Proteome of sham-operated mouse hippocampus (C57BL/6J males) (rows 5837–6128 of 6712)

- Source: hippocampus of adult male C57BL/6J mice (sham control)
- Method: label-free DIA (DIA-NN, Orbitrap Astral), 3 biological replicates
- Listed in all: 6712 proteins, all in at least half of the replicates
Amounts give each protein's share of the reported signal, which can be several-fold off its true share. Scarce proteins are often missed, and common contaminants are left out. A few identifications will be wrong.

Eogt (EGF domain-specific O-linked N-acetylglucosamine transferase): 6 ppm; Akap6 (A kinase anchor protein 6): 6 ppm; Oxnad1 (Oxidoreductase NAD-binding domain-containing protein 1): 6 ppm; Kptn (KICSTOR complex protein kaptin): 6 ppm; Lpar1 (Lysophosphatidic acid receptor 1): 6 ppm; Apoc3 (Apolipoprotein C-III): 6 ppm; Ark2n (Protein ARK2N): 6 ppm; Usp35 (ubiquitinyl hydrolase 1): 6 ppm; Atg4c (Cysteine protease ATG4C): 6 ppm; Xpr1 (Solute carrier family 53 member 1): 6 ppm; Dync2h1 (Cytoplasmic dynein 2 heavy chain 1): 6 ppm; Dnaaf10 (Dynein axonemal assembly factor 10): 6 ppm; Nkiras2 (NF-kappa-B inhibitor-interacting Ras-like protein 2): 6 ppm; Tpgs2 (Tubulin polyglutamylase complex subunit 2): 6 ppm; Ddx47 (Probable ATP-dependent RNA helicase DDX47): 6 ppm; Rpap1 (RNA polymerase II-associated protein 1): 6 ppm; Igsf1 (Immunoglobulin superfamily member 1): 6 ppm; Lrp4 (Low-density lipoprotein receptor-related protein 4): 6 ppm; Pde8b (High affinity cAMP-specific and IBMX-insensitive 3',5'-cyclic phosphodiesterase 8B): 6 ppm; Sowahc (Ankyrin repeat domain-containing protein SOWAHC): 6 ppm; Plaat3 (Phospholipase A and acyltransferase 3): 6 ppm; Gtpbp4 (GTP-binding protein 4): 5.9 ppm; Ttyh2 (Protein tweety homolog 2): 5.9 ppm; Zhx2 (Zinc fingers and homeoboxes protein 2): 5.9 ppm; Polb (DNA polymerase beta): 5.9 ppm; Luc7l3 (Luc7-like protein 3): 5.9 ppm; Ulk2 (Serine/threonine-protein kinase ULK2): 5.9 ppm.
Lrrc49 (Leucine-rich repeat-containing protein 49): 5.9 ppm; Pak4 (Serine/threonine-protein kinase PAK 4): 5.9 ppm; Ift70a1 (Intraflagellar transport protein 70A1): 5.9 ppm; Ptpn2 (Tyrosine-protein phosphatase non-receptor type 2): 5.9 ppm; Nckap1l (Nck-associated protein 1-like): 5.9 ppm; Mto1 (5-taurinomethyluridine-[tRNA] synthase subunit MTO1, mitochondrial): 5.9 ppm; Plekha7 (Pleckstrin homology domain-containing family A member 7): 5.9 ppm; Vma22 (Vacuolar ATPase assembly protein VMA22): 5.9 ppm; Lrrc14 (Leucine-rich repeat-containing protein 14): 5.9 ppm; Trpm3 (Transient receptor potential cation channel subfamily M member 3): 5.9 ppm; Washc3 (WASH complex subunit 3): 5.9 ppm; Ap4b1 (AP-4 complex subunit beta-1): 5.9 ppm; Eef1akmt1 (EEF1A lysine methyltransferase 1): 5.9 ppm; Myo9a (Unconventional myosin-IXa): 5.8 ppm; Lzts2 (Leucine zipper putative tumor suppressor 2): 5.8 ppm; Lpcat1 (Lysophosphatidylcholine acyltransferase 1): 5.8 ppm; Serpina3n (Serine protease inhibitor A3N): 5.8 ppm; Acad12 (Acyl-Coenzyme A dehydrogenase family, member 12): 5.8 ppm; Usp20 (Ubiquitin carboxyl-terminal hydrolase 20): 5.8 ppm; Btf3 (Transcription factor BTF3): 5.8 ppm; Cd109 (CD109 antigen): 5.8 ppm; Bicd2 (Protein bicaudal D homolog 2): 5.8 ppm; Gstt3 (Glutathione S-transferase theta-3): 5.8 ppm; Sipa1 (Signal-induced proliferation-associated protein 1): 5.8 ppm; Ttc8 (Tetratricopeptide repeat protein 8): 5.8 ppm; Gfm2 (Ribosome-releasing factor 2, mitochondrial): 5.8 ppm; Galnt2 (Polypeptide N-acetylgalactosaminyltransferase 2): 5.8 ppm.
Mrps10 (Small ribosomal subunit protein uS10m): 5.8 ppm; Yap1 (Transcriptional coactivator YAP1): 5.8 ppm; Gtf3c4 (General transcription factor 3C polypeptide 4): 5.8 ppm; Radil (Ras-associating and dilute domain-containing protein): 5.8 ppm; Megf8 (Multiple epidermal growth factor-like domains protein 8): 5.8 ppm; Erap1 (Endoplasmic reticulum aminopeptidase 1): 5.8 ppm; Neto1 (Neuropilin and tolloid-like protein 1): 5.8 ppm; Nop2 (28S rRNA (cytosine-C(5))-methyltransferase): 5.8 ppm; Ric8b (Chaperone Ric-8B): 5.8 ppm; Smg5 (Nonsense-mediated mRNA decay factor SMG5): 5.8 ppm; Pwp1 (Periodic tryptophan protein 1 homolog): 5.8 ppm; Chd5 (Chromodomain-helicase-DNA-binding protein 5): 5.8 ppm; Ppil2 (RING-type E3 ubiquitin-protein ligase PPIL2): 5.7 ppm; Snx10 (Sorting nexin-10): 5.7 ppm; Ddx41 (Probable ATP-dependent RNA helicase DDX41): 5.7 ppm; Polr3e (DNA-directed RNA polymerase III subunit RPC5): 5.7 ppm; Tmem151a (Transmembrane protein 151A): 5.7 ppm; Arhgef10l (Rho guanine nucleotide exchange factor 10-like protein): 5.7 ppm; Etnppl (Ethanolamine-phosphate phospho-lyase): 5.7 ppm, found in 2 of 3; Ppp1r3d (Protein phosphatase 1 regulatory subunit): 5.7 ppm; Ddx18 (ATP-dependent RNA helicase DDX18): 5.7 ppm; Aifm2 (Ferroptosis suppressor protein 1): 5.7 ppm; Cbr2 (Carbonyl reductase [NADPH] 2): 5.7 ppm; Esam (Endothelial cell-selective adhesion molecule): 5.7 ppm; Atp11b (Phospholipid-transporting ATPase IF): 5.7 ppm; Kctd1 (BTB/POZ domain-containing protein KCTD1): 5.7 ppm; Nlk (Serine/threonine-protein kinase NLK): 5.7 ppm.
Mcmbp (Mini-chromosome maintenance complex-binding protein): 5.7 ppm; Gemin7 (Gem-associated protein 7): 5.7 ppm; Steap3 (Metalloreductase STEAP3): 5.7 ppm; Zmynd11 (Zinc finger MYND domain-containing protein 11): 5.7 ppm; Elp5 (Elongator complex protein 5): 5.7 ppm; Flcn (Folliculin): 5.7 ppm; Bmpr1a (Bone morphogenetic protein receptor type-1A): 5.7 ppm; Ralgps1 (Ras-specific guanine nucleotide-releasing factor RalGPS1): 5.7 ppm; Ca10 (Carbonic anhydrase-related protein 10): 5.7 ppm; Ift25 (Intraflagellar transport protein 25 homolog): 5.7 ppm; Timm17b (Mitochondrial import inner membrane translocase subunit Tim17-B): 5.7 ppm; Pak6 (Serine/threonine-protein kinase PAK 6): 5.7 ppm; Grin3a (Glutamate receptor ionotropic, NMDA 3A): 5.7 ppm; Zftraf1 (Zinc finger TRAF-type-containing protein 1): 5.6 ppm; Plekho2 (Pleckstrin homology domain-containing family O member 2): 5.6 ppm; Osbpl7 (Oxysterol-binding protein): 5.6 ppm; Kcnt1 (Potassium channel subfamily T member 1): 5.6 ppm; Ahdc1 (Transcription factor Gibbin): 5.6 ppm; Rfc1 (Replication factor C subunit 1): 5.6 ppm; Mboat2 (Membrane-bound glycerophospholipid O-acyltransferase 2): 5.6 ppm; R3hdm1 (R3hdm1 protein): 5.6 ppm; 3110040N11Rik (Uncharacterized protein): 5.6 ppm; Arhgap20 (Rho GTPase-activating protein 20): 5.6 ppm; Pter (N-acetyltaurine hydrolase): 5.6 ppm; Ak6 (Adenylate kinase isoenzyme 6): 5.6 ppm, found in 2 of 3; Szt2 (KICSTOR complex protein SZT2): 5.6 ppm; Ppip5k2 (Inositol hexakisphosphate and diphosphoinositol-pentakisphosphate kinase 2): 5.6 ppm.
Akap9 (A-kinase anchor protein 9): 5.6 ppm; Ptpru (Receptor-type tyrosine-protein phosphatase U): 5.6 ppm; Phf2 (Lysine-specific demethylase PHF2): 5.6 ppm; Samd1 (Sterile alpha motif domain-containing protein 1): 5.6 ppm; Rcbtb1 (RCC1 and BTB domain-containing protein 1): 5.6 ppm, found in 2 of 3; Tmem181a (Transmembrane protein 181A): 5.6 ppm; Fkbp10 (Peptidyl-prolyl cis-trans isomerase FKBP10): 5.6 ppm; Lcat (Phosphatidylcholine-sterol acyltransferase): 5.6 ppm; Gal3st3 (Galactose-3-O-sulfotransferase 3): 5.6 ppm; Prcc (Prcc protein): 5.6 ppm; Acot8 (Acyl-coenzyme A thioesterase 8): 5.6 ppm; Abca7 (ATP-binding cassette sub-family A member 7): 5.6 ppm; Tnk2 (Activated CDC42 kinase 1): 5.6 ppm; Kbtbd7 (Kelch repeat and BTB (POZ) domain containing 7): 5.5 ppm; Rigi (Antiviral innate immune response receptor RIG-I): 5.5 ppm; Inmt (Indolethylamine N-methyltransferase): 5.5 ppm; Jmjd6 (Bifunctional arginine demethylase and lysyl-hydroxylase JMJD6): 5.5 ppm; Crtc3 (CREB-regulated transcription coactivator 3): 5.5 ppm; Pdgfrb (Platelet-derived growth factor receptor beta): 5.5 ppm; Mapda (N6-Methyl-AMP deaminase): 5.5 ppm; Lsm14b (Protein LSM14 homolog B): 5.5 ppm; Miga1 (Mitoguardin 1): 5.5 ppm; Mrtfa (Myocardin-related transcription factor A): 5.5 ppm; Paqr4 (Progestin and adipoQ receptor family member 4): 5.5 ppm; Ap5b1 (AP-5 complex subunit beta-1): 5.5 ppm; Ctdsp1 (Carboxy-terminal domain RNA polymerase II polypeptide A small phosphatase 1): 5.5 ppm; Ptgr1 (Prostaglandin reductase 1): 5.5 ppm.
Samd14 (Sterile alpha motif domain-containing protein 14): 5.5 ppm; Appbp2 (Amyloid protein-binding protein 2): 5.5 ppm; Lpcat2 (Lysophosphatidylcholine acyltransferase 2): 5.5 ppm; Tmem214 (Transmembrane protein 214): 5.5 ppm; Commd1 (COMM domain-containing protein 1): 5.5 ppm; Spats2 (Spermatogenesis-associated serine-rich protein 2): 5.5 ppm; Uck2 (Uridine-cytidine kinase 2): 5.5 ppm; Cck (Cholecystokinin): 5.5 ppm; Plxdc1 (Plexin domain-containing protein 1): 5.5 ppm; Usp6nl (USP6 N-terminal-like protein): 5.5 ppm; Nrf1 (Nuclear respiratory factor 1): 5.5 ppm; Mthfsd (Methenyltetrahydrofolate synthase domain-containing protein): 5.5 ppm; Gtf3c5 (General transcription factor 3C polypeptide 5): 5.4 ppm; Tapbp (Tapasin): 5.4 ppm; Ebna1bp2 (Probable rRNA-processing protein EBP2): 5.4 ppm; Nfat5 (Nuclear factor of activated T-cells 5): 5.4 ppm; Sike1 (Suppressor of IKBKE 1): 5.4 ppm; Ugt2b1 (UDP-glucuronosyltransferase): 5.4 ppm; Ctdp1 (RNA polymerase II subunit A C-terminal domain phosphatase): 5.4 ppm; Wdr24 (GATOR2 complex protein WDR24): 5.4 ppm; Slc7a3 (Cationic amino acid transporter 3): 5.4 ppm; Ints5 (Integrator complex subunit 5): 5.4 ppm; Ppfibp2 (Liprin-beta-2): 5.4 ppm; Pusl1 (tRNA pseudouridine synthase-like 1): 5.4 ppm; Rnf150 (RING finger protein 150): 5.4 ppm; Exosc2 (Exosome complex component RRP4): 5.4 ppm; Ptpn4 (Tyrosine-protein phosphatase non-receptor type 4): 5.4 ppm.
Wdr17 (WD repeat domain 17): 5.4 ppm; Znrf2 (E3 ubiquitin-protein ligase ZNRF2): 5.4 ppm; Arhgap27 (Rho GTPase-activating protein 27): 5.4 ppm; Sts (Steryl-sulfatase): 5.4 ppm; Trim33 (E3 ubiquitin-protein ligase TRIM33): 5.4 ppm; Ipo8 (Importin-8): 5.4 ppm; Papola (Poly(A) polymerase alpha): 5.4 ppm; Ep400 (E1A-binding protein p400): 5.4 ppm; Cyp4f14 (Leukotriene-B4 omega-hydroxylase 3): 5.4 ppm; Cdk7 (Cyclin-dependent kinase 7): 5.4 ppm; Rbbp6 (E3 ubiquitin-protein ligase RBBP6): 5.4 ppm; Pak1ip1 (p21-activated protein kinase-interacting protein 1): 5.3 ppm; Bcl2 (Apoptosis regulator Bcl-2): 5.3 ppm; Zc3hc1 (Zinc finger C3HC-type protein 1): 5.3 ppm; Zdhhc3 (Palmitoyltransferase ZDHHC3): 5.3 ppm; Otulinl (Inactive ubiquitin thioesterase OTULINL): 5.3 ppm; Grid2 (Glutamate receptor ionotropic, delta-2): 5.3 ppm; Zbtb7a (Zinc finger and BTB domain-containing protein 7A): 5.3 ppm; Myo16 (Unconventional myosin-XVI): 5.3 ppm, found in 2 of 3; Crebbp (Histone lysine acetyltransferase CREBBP): 5.3 ppm; Slit3 (Slit homolog 3 protein): 5.3 ppm; Vangl2 (Vang-like protein 2): 5.3 ppm; Ca3 (Carbonic anhydrase 3): 5.3 ppm; gag-pol (Putative gag-pol protein): 5.3 ppm; Fat3 (Protocadherin Fat 3): 5.3 ppm; Slco1c1 (Solute carrier organic anion transporter family member 1C1): 5.3 ppm; Cep97 (Centrosomal protein of 97 kDa): 5.3 ppm.
Swap70 (Switch-associated protein 70): 5.3 ppm; Msh6 (DNA mismatch repair protein Msh6): 5.3 ppm; Srpk1 (SRSF protein kinase 1): 5.3 ppm; Clptm1l (Lipid scramblase CLPTM1L): 5.3 ppm; Zdhhc20 (Palmitoyltransferase ZDHHC20): 5.3 ppm; Wdr19 (WD repeat-containing protein 19): 5.3 ppm; Cyp2d26 (Cytochrome P450 2D26): 5.3 ppm; Amer3 (APC membrane recruitment protein 3): 5.3 ppm; Paf1 (RNA polymerase II-associated factor 1 homolog): 5.3 ppm; Crnkl1 (Crooked neck-like protein 1): 5.3 ppm; Pias1 (E3 SUMO-protein ligase PIAS1): 5.2 ppm; Enpp1 (Ectonucleotide pyrophosphatase/phosphodiesterase family member 1): 5.2 ppm; Usp34 (Ubiquitin carboxyl-terminal hydrolase 34): 5.2 ppm; Ntpcr (Cancer-related nucleoside-triphosphatase homolog): 5.2 ppm; Ptgs2 (Prostaglandin G/H synthase 2): 5.2 ppm; Hgsnat (Heparan-alpha-glucosaminide N-acetyltransferase): 5.2 ppm; Klhl11 (Kelch-like protein 11): 5.2 ppm; Rhbdd2 (Rhomboid domain-containing protein 2): 5.2 ppm; Usp13 (Ubiquitin carboxyl-terminal hydrolase 13): 5.2 ppm; Mef2c (Myocyte-specific enhancer factor 2C): 5.2 ppm; Mttp (Microsomal triglyceride transfer protein large subunit): 5.2 ppm; Foxk2 (Forkhead box protein K2): 5.2 ppm; Eral1 (GTPase Era, mitochondrial): 5.2 ppm; Ephb1 (Ephrin type-B receptor 1): 5.2 ppm; Nmnat2 (Nicotinamide/nicotinic acid mononucleotide adenylyltransferase 2): 5.2 ppm; Ugdh (UDP-glucose 6-dehydrogenase): 5.2 ppm; Tgfb1i1 (Transforming growth factor beta-1-induced transcript 1 protein): 5.2 ppm.
Atp7a (Copper-transporting ATPase 1): 5.2 ppm; Klhl2 (Kelch-like protein 2): 5.2 ppm; Plcd3 (1-phosphatidylinositol 4,5-bisphosphate phosphodiesterase delta-3): 5.2 ppm; Tmem254 (Transmembrane protein 254): 5.2 ppm; Snapin (SNARE-associated protein Snapin): 5.2 ppm; Adam17 (Disintegrin and metalloproteinase domain-containing protein 17): 5.2 ppm; B3galnt1 (UDP-GalNAc:beta-1,3-N-acetylgalactosaminyltransferase 1): 5.2 ppm; Ccdc141 (Coiled-coil domain-containing protein 141): 5.1 ppm; Cox7a1 (Cytochrome c oxidase subunit 7A1, mitochondrial): 5.1 ppm; Sult1a1 (Sulfotransferase 1A1): 5.1 ppm; Dennd6b (Protein DENND6B): 5.1 ppm; Nelfa (Negative elongation factor A): 5.1 ppm; Prdm8 (PR domain zinc finger protein 8): 5.1 ppm; Colgalt1 (Procollagen galactosyltransferase 1): 5.1 ppm; Spag1 (Sperm-associated antigen 1): 5.1 ppm; Slx9 (Ribosome biogenesis protein SLX9 homolog): 5.1 ppm; Foxred1 (FAD-dependent oxidoreductase domain-containing protein 1): 5.1 ppm; Cast (Calpastatin): 5.1 ppm; Itfg2 (KICSTOR complex protein ITFG2): 5.1 ppm; C8b (Complement component C8 beta chain): 5.1 ppm; Abca1 (Phospholipid-transporting ATPase ABCA1): 5.1 ppm; Gtf3c1 (General transcription factor 3C polypeptide 1): 5.1 ppm; Syt6 (Synaptotagmin-6): 5.1 ppm; Pik3c2a (Phosphatidylinositol 4-phosphate 3-kinase C2 domain-containing subunit alpha): 5.1 ppm; Osbpl3 (Oxysterol-binding protein-related protein 3): 5.1 ppm; Cdh5 (Cadherin-5): 5.1 ppm; Sulf2 (Extracellular sulfatase Sulf-2): 5.1 ppm.
Pcdh8 (Protocadherin-8): 5.1 ppm; Usp38 (Ubiquitin carboxyl-terminal hydrolase 38): 5.1 ppm; Lrg1 (Leucine-rich HEV glycoprotein): 5.1 ppm; Cdc40 (Pre-mRNA-processing factor 17): 5.1 ppm; Frmd8 (FERM domain-containing protein 8): 5.1 ppm; Znf598 (E3 ubiquitin-protein ligase ZNF598): 5 ppm; Pgap4 (GPI-N-acetylgalactosamine transferase PGAP4): 5 ppm; Adcy6 (Adenylate cyclase type 6): 5 ppm; Inpp4b (Type II inositol 3,4-bisphosphate 4-phosphatase): 5 ppm; Slc25a14 (Brain mitochondrial carrier protein 1): 5 ppm; Raf1 (RAF proto-oncogene serine/threonine-protein kinase): 5 ppm; Tmem200a (Transmembrane protein 200A): 5 ppm; Nhsl1 (NHS-like protein 1): 5 ppm; Thbs1 (Thrombospondin-1): 5 ppm; Sptlc1 (Serine palmitoyltransferase 1): 5 ppm; Fam131a (Protein FAM131A): 5 ppm; Zfhx4 (Zinc finger homeobox protein 4): 5 ppm, found in 2 of 3; Zbtb47 (Zinc finger and BTB domain containing 47): 5 ppm; Tmem237 (Transmembrane protein 237): 5 ppm; Morf4l1 (Mortality factor 4-like protein 1): 5 ppm; Tmem62 (Transmembrane protein 62): 5 ppm; Inhca (Inhibitor of carbonic anhydrase): 5 ppm; Prorsd1 (Prolyl-tRNA synthetase associated domain-containing protein 1): 5 ppm; Atpaf2 (ATP synthase mitochondrial F1 complex assembly factor 2): 5 ppm; Cbll1 (E3 ubiquitin-protein ligase Hakai): 5 ppm; Sap30bp (SAP30-binding protein): 5 ppm; Hpf1 (Histone PARylation factor 1): 5 ppm.
Cdk5r2 (Cyclin-dependent kinase 5 activator 2): 5 ppm; Slc35g2 (Solute carrier family 35 member G2): 5 ppm; Stxbp2 (Syntaxin-binding protein 2): 5 ppm; Chn2 (Chimaerin): 5 ppm; Uri1 (Unconventional prefoldin RPB5 interactor): 5 ppm; Ldah (Lipid droplet-associated hydrolase): 5 ppm; Ptprr (Receptor-type tyrosine-protein phosphatase R): 5 ppm; Abca3 (Phospholipid-transporting ATPase ABCA3): 5 ppm; Col15a1 (Collagen alpha-1(XV) chain): 5 ppm; Gfra1 (GDNF family receptor alpha-1): 4.9 ppm; Phip (PH-interacting protein): 4.9 ppm; Ift140 (Intraflagellar transport protein 140 homolog): 4.9 ppm; Ift56 (Intraflagellar transport protein 56): 4.9 ppm; Polr3a (DNA-directed RNA polymerase subunit): 4.9 ppm, found in 2 of 3; Shc2 (SHC-transforming protein 2): 4.9 ppm; Hexd (Hexosaminidase D): 4.9 ppm; Cog8 (Conserved oligomeric Golgi complex subunit 8): 4.9 ppm; Ube2f (NEDD8-conjugating enzyme UBE2F): 4.9 ppm; Sgsh (N-sulfoglucosamine sulfohydrolase): 4.9 ppm; Tceal1 (Transcription elongation factor A protein-like 1): 4.9 ppm; Vezt (Vezatin): 4.9 ppm; Naglu (Naglu): 4.9 ppm.